Title: Glycine max GLYMA_07G019900 (glyoxylate reductase (NADP(+)))

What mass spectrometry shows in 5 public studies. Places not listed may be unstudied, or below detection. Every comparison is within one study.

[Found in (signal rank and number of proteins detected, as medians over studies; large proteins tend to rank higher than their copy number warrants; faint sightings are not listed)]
- leaf  no. 230 of 4500 (2 studies, 150 to 310)
- root  no. 640 of 5500 (1 study)
- leaf (Glycine max with Tetranychus urticae)  no. 430 of 840 (1 study)
- miso (microbial community with Glycine max)  no. 740 of 1200 (1 study)

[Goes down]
- leaves of soybean plants (Glycine max); Tetranychus urticae infestation (21 days) vs not infested: 2.1-fold (n=3)